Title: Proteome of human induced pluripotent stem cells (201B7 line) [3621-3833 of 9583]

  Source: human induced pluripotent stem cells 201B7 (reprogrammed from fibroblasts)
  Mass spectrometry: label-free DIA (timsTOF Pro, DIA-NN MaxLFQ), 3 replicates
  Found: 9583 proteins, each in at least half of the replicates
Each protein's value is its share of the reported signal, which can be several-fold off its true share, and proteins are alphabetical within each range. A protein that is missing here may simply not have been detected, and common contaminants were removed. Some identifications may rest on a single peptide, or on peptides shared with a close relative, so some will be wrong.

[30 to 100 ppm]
gene	accession	protein
AAR2	Q9Y312	Protein AAR2 homolog
ABRAXAS2	Q15018	BRISC complex subunit Abraxas 2
ABT1	Q9ULW3	Activator of basal transcription 1
ACSM5	Q6NUN0	Acyl-coenzyme A synthetase ACSM5, mitochondrial
AEBP2	Q6ZN18	Zinc finger protein AEBP2
AFG2B	Q9BVQ7	ATPase family gene 2 protein homolog B
AKT1S1	Q96B36	Proline-rich AKT1 substrate 1
ALKBH4	Q9NXW9	Alpha-ketoglutarate-dependent dioxygenase alkB homolog 4
ANO10	Q9NW15	Anoctamin-10
AP2A2	O94973	AP-2 complex subunit alpha-2
APOL2	Q9BQE5	Apolipoprotein L2
ARHGEF10	O15013	Rho guanine nucleotide exchange factor 10
ARSF	P54793	Arylsulfatase F
ASPM	Q8IZT6	Abnormal spindle-like microcephaly-associated protein
ATRX	P46100	Transcriptional regulator ATRX
BAG4	O95429	BAG family molecular chaperone regulator 4
BCKDHA	P12694	2-oxoisovalerate dehydrogenase subunit alpha, mitochondrial
BCKDK	O14874	Branched-chain alpha-ketoacid dehydrogenase kinase
BPNT1	O95861	3'(2'),5'-bisphosphate nucleotidase 1
BRINP1	O60477	BMP/retinoic acid-inducible neural-specific protein 1
C19orf25	Q9UFG5	UPF0449 protein C19orf25
CALD1	Q05682	Caldesmon
CAPN5	O15484	Calpain-5
CARMIL1	Q5VZK9	F-actin-uncapping protein LRRC16A
CCDC137	Q6PK04	Coiled-coil domain-containing protein 137
CCNB2	O95067	G2/mitotic-specific cyclin-B2
CD151	P48509	CD151 antigen
CDH2	P19022	Cadherin-2
CDK2AP1	O14519	Cyclin-dependent kinase 2-associated protein 1
CHML	P26374	Rab proteins geranylgeranyltransferase component A 2
CHPF	Q8IZ52	Chondroitin sulfate synthase 2
CHURC1	Q8WUH1	Protein Churchill
CKS2	P33552	Cyclin-dependent kinases regulatory subunit 2
COA1	Q9GZY4	Cytochrome c oxidase assembly factor 1 homolog
COL14A1	Q05707	Collagen alpha-1(XIV) chain
COPS7A	Q9UBW8	COP9 signalosome complex subunit 7a
CTSH	P09668	Pro-cathepsin H
CTU1	Q7Z7A3	Cytoplasmic tRNA 2-thiolation protein 1
DCTD	P32321	Deoxycytidylate deaminase
DDX19B	Q9UMR2	ATP-dependent RNA helicase DDX19B
DFFB	O76075	DNA fragmentation factor subunit beta
DHX33	Q9H6R0	ATP-dependent RNA helicase DHX33
DIAPH2	O60879	Protein diaphanous homolog 2
DLG1	Q12959	Disks large homolog 1
DMAC2	Q9NW81	Distal membrane-arm assembly complex protein 2
DNAJC16	Q9Y2G8	DnaJ homolog subfamily C member 16
DNAJC5	Q9H3Z4	DnaJ homolog subfamily C member 5
ELMO2	Q96JJ3	Engulfment and cell motility protein 2
EMC10	Q5UCC4	ER membrane protein complex subunit 10
FAM114A2	Q9NRY5	Protein FAM114A2
FAM118B	Q9BPY3	Protein FAM118B
FAM181B	A6NEQ2	Protein FAM181B
FDX1	P10109	Adrenodoxin, mitochondrial
FLYWCH2	Q96CP2	FLYWCH family member 2
FN3K	Q9H479	Fructosamine-3-kinase
FNBP4	Q8N3X1	Formin-binding protein 4
FSD1	Q9BTV5	Fibronectin type III and SPRY domain-containing protein 1
FXR2	P51116	RNA-binding protein FXR2
GAL	P22466	Galanin peptides
GAP43	P17677	Neuromodulin
GCC2	Q8IWJ2	GRIP and coiled-coil domain-containing protein 2
GFER	P55789	FAD-linked sulfhydryl oxidase ALR
GID8	Q9NWU2	Glucose-induced degradation protein 8 homolog
GIGYF1	O75420	GRB10-interacting GYF protein 1
GOLM2	Q6P4E1	Protein GOLM2
GRAMD1A	Q96CP6	Protein Aster-A
GSTCD	Q8NEC7	Glutathione S-transferase C-terminal domain-containing protein
GSTK1	Q9Y2Q3	Glutathione S-transferase kappa 1
GTF2B	Q00403	Transcription initiation factor IIB
GULP1	Q9UBP9	PTB domain-containing engulfment adapter protein 1
HEXIM1	O94992	Protein HEXIM1
HS2ST1	Q7LGA3	Heparan sulfate 2-O-sulfotransferase 1
HS3ST4	Q9Y661	Heparan sulfate glucosamine 3-O-sulfotransferase 4
HSP90AB4P	Q58FF6	Putative heat shock protein HSP 90-beta 4
HSPA13	P48723	Heat shock 70 kDa protein 13
IMPDH1	P20839	Inosine-5'-monophosphate dehydrogenase 1
INPP5K	Q9BT40	Inositol polyphosphate 5-phosphatase K
INTS6	Q9UL03	Integrator complex subunit 6
IRF2BP1	Q8IU81	Interferon regulatory factor 2-binding protein 1
ISG20L2	Q9H9L3	Interferon-stimulated 20 kDa exonuclease-like 2
KAT7	O95251	Histone acetyltransferase KAT7
KDM5C	P41229	Lysine-specific demethylase 5C
KIAA0930	Q6ICG6	Uncharacterized protein KIAA0930
L3MBTL3	Q96JM7	Lethal(3)malignant brain tumor-like protein 3
LARGE2	Q8N3Y3	Xylosyl- and glucuronyltransferase LARGE2
LARP7	Q4G0J3	La-related protein 7
LCLAT1	Q6UWP7	Lysocardiolipin acyltransferase 1
MAGED4	Q96JG8	Melanoma-associated antigen D4
MAGT1	Q9H0U3	Dolichyl-diphosphooligosaccharide--protein glycosyltransferase subunit MAGT1
MALSU1	Q96EH3	Mitochondrial assembly of ribosomal large subunit protein 1
MAP2K7	O14733	Dual specificity mitogen-activated protein kinase kinase 7
MCL1	Q07820	Induced myeloid leukemia cell differentiation protein Mcl-1
MEMO1	Q9Y316	Protein MEMO1
METTL26	Q96S19	Methyltransferase-like 26
METTL2B	Q6P1Q9	tRNA N(3)-cytidine methyltransferase METTL2B
METTL5	Q9NRN9	rRNA N(6)-adenosine-methyltransferase METTL5
MMAB	Q96EY8	Corrinoid adenosyltransferase MMAB
MMGT1	Q8N4V1	ER membrane protein complex subunit 5
MOB3B	Q86TA1	MOB kinase activator 3B
MRPS30	Q9NP92	Large ribosomal subunit protein mL65
MTHFS	P49914	5-formyltetrahydrofolate cyclo-ligase
MTMR14	Q8NCE2	Phosphatidylinositol-3,5-bisphosphate 3-phosphatase MTMR14
MYO7B	Q6PIF6	Unconventional myosin-VIIb
NAA30	Q147X3	N-alpha-acetyltransferase 30
NAV1	Q8NEY1	Neuron navigator 1
NCBP3	Q53F19	Nuclear cap-binding protein subunit 3
NCK2	O43639	Cytoplasmic protein NCK2
NENF	Q9UMX5	Neudesin
NFATC2IP	Q8NCF5	NFATC2-interacting protein
NME7	Q9Y5B8	Nucleoside diphosphate kinase homolog 7
NOP16	Q9Y3C1	Nucleolar protein 16
NT5C3B	Q969T7	7-methylguanosine phosphate-specific 5'-nucleotidase
NTHL1	P78549	Endonuclease III-like protein 1
OBSL1	O75147	Obscurin-like protein 1
OGFOD1	Q8N543	Prolyl 3-hydroxylase OGFOD1
OSBPL10	Q9BXB5	Oxysterol-binding protein-related protein 10
OTX2	P32243	Homeobox protein OTX2
P3H3	Q8IVL6	Prolyl 3-hydroxylase 3
PAGR1	Q9BTK6	PAXIP1-associated glutamate-rich protein 1
PAPOLG	Q9BWT3	Poly(A) polymerase gamma
PEX11B	O96011	Peroxisomal membrane protein 11B
PHF8	Q9UPP1	Histone lysine demethylase PHF8
POLB	P06746	DNA polymerase beta
PPFIBP1	Q86W92	Liprin-beta-1
PPP1R10	Q96QC0	Serine/threonine-protein phosphatase 1 regulatory subunit 10
PPP1R3F	Q6ZSY5	Protein phosphatase 1 regulatory subunit 3F
PRKAA1	Q13131	5'-AMP-activated protein kinase catalytic subunit alpha-1
PRKACA	P17612	cAMP-dependent protein kinase catalytic subunit alpha
PROCR	Q9UNN8	Endothelial protein C receptor
PRPF38B	Q5VTL8	Pre-mRNA-splicing factor 38B
PRR36	Q9H6K5	Proline-rich protein 36
PTPN2	P17706	Tyrosine-protein phosphatase non-receptor type 2
PUS3	Q9BZE2	tRNA pseudouridine(38/39) synthase
PYM1	Q9BRP8	Partner of Y14 and mago
QSOX2	Q6ZRP7	Sulfhydryl oxidase 2
RAB25	P57735	Ras-related protein Rab-25
RABGGTA	Q92696	Geranylgeranyl transferase type-2 subunit alpha
RAD18	Q9NS91	E3 ubiquitin-protein ligase RAD18
RASA1	P20936	Ras GTPase-activating protein 1
RIOK2	Q9BVS4	Serine/threonine-protein kinase RIO2
RNASEH2B	Q5TBB1	Ribonuclease H2 subunit B
RNF213	Q63HN8	E3 ubiquitin-protein ligase RNF213
RNF40	O75150	E3 ubiquitin-protein ligase BRE1B
RNGTT	O60942	mRNA-capping enzyme
ROCK2	O75116	Rho-associated protein kinase 2
ROR1	Q01973	Inactive tyrosine-protein kinase transmembrane receptor ROR1
SCAF11	Q99590	Protein SCAF11
SEMA4B	Q9NPR2	Semaphorin-4B
SEMA4C	Q9C0C4	Semaphorin-4C
SEPTIN6	Q14141	Septin-6
SERPINB1	P30740	Leukocyte elastase inhibitor
SERPINE2	P07093	Glia-derived nexin
SERPING1	P05155	Plasma protease C1 inhibitor
SFSWAP	Q12872	Splicing factor, suppressor of white-apricot homolog
SHROOM2	Q13796	Protein Shroom2
SLC12A9	Q9BXP2	Solute carrier family 12 member 9
SLC25A17	O43808	Peroxisomal membrane protein PMP34
SLC35E1	Q96K37	Solute carrier family 35 member E1
SMARCC2	Q8TAQ2	SWI/SNF complex subunit SMARCC2
SMG1	Q96Q15	Serine/threonine-protein kinase SMG1
SMYD3	Q9H7B4	Histone-lysine N-methyltransferase SMYD3
SPAG5	Q96R06	Sperm-associated antigen 5
SPDL1	Q96EA4	Protein Spindly
SPTAN1	Q13813	Spectrin alpha chain, non-erythrocytic 1
SRBD1	Q8N5C6	S1 RNA-binding domain-containing protein 1
SSNA1	O43805	Microtubule nucleation factor SSNA1
SUGP1	Q8IWZ8	SURP and G-patch domain-containing protein 1
SUPT5H	O00267	Transcription elongation factor SPT5
SYNE2	Q8WXH0	Nesprin-2
TAF5	Q15542	Transcription initiation factor TFIID subunit 5
TCEAL3	Q969E4	Transcription elongation factor A protein-like 3
TCF25	Q9BQ70	Ribosome quality control complex subunit TCF25
TCF7L1	Q9HCS4	Transcription factor 7-like 1
TCN2	P20062	Transcobalamin-2
TES	Q9UGI8	Testin
TFAP4	Q01664	Transcription factor AP-4
TGOLN2	O43493	Trans-Golgi network integral membrane protein 2
TIGAR	Q9NQ88	Fructose-2,6-bisphosphatase TIGAR
TLE1	Q04724	Transducin-like enhancer protein 1
TLN2	Q9Y4G6	Talin-2
TMEM11	P17152	Transmembrane protein 11, mitochondrial
TMX4	Q9H1E5	Thioredoxin-related transmembrane protein 4
TNPO2	O14787	Transportin-2
TRABD	Q9H4I3	TraB domain-containing protein
TRIM25	Q14258	E3 ubiquitin/ISG15 ligase TRIM25
TRIP11	Q15643	Thyroid receptor-interacting protein 11
TRIR	Q9BQ61	Telomerase RNA component interacting RNase
TRMT11	Q7Z4G4	tRNA (guanine(10)-N(2))-methyltransferase TRMT11
TSSC4	Q9Y5U2	U5 small nuclear ribonucleoprotein TSSC4
TTC39C	Q8N584	Tetratricopeptide repeat protein 39C
TTK	P33981	Dual specificity protein kinase TTK
TTN	Q8WZ42	Titin
TUBB4A	P04350	Tubulin beta-4A chain
TUSC3	Q13454	Dolichyl-diphosphooligosaccharide--protein glycosyltransferase subunit TUSC3
TUT1	Q9H6E5	Speckle targeted PIP5K1A-regulated poly(A) polymerase
UBE2A	P49459	Ubiquitin-conjugating enzyme E2 A
UBR7	Q8N806	Putative E3 ubiquitin-protein ligase UBR7
UGT3A2	Q3SY77	UDP-glucuronosyltransferase 3A2
UQCR10	Q9UDW1	Cytochrome b-c1 complex subunit 9
USP13	Q92995	Ubiquitin carboxyl-terminal hydrolase 13
USP15	Q9Y4E8	Ubiquitin carboxyl-terminal hydrolase 15
USP32	Q8NFA0	Ubiquitin carboxyl-terminal hydrolase 32
USP4	Q13107	Ubiquitin carboxyl-terminal hydrolase 4
VPS36	Q86VN1	Vacuolar protein-sorting-associated protein 36
XPC	Q01831	DNA repair protein complementing XP-C cells
YEATS4	O95619	YEATS domain-containing protein 4
ZBTB8OS	Q8IWT0	Protein archease
ZDHHC13	Q8IUH4	Palmitoyltransferase ZDHHC13
ZFAND1	Q8TCF1	AN1-type zinc finger protein 1
ZFP36L1	Q07352	mRNA decay activator protein ZFP36L1
ZHX2	Q9Y6X8	Zinc fingers and homeoboxes protein 2
ZNF48	Q96MX3	Zinc finger protein 48
ZSCAN10	Q96SZ4	Zinc finger and SCAN domain-containing protein 10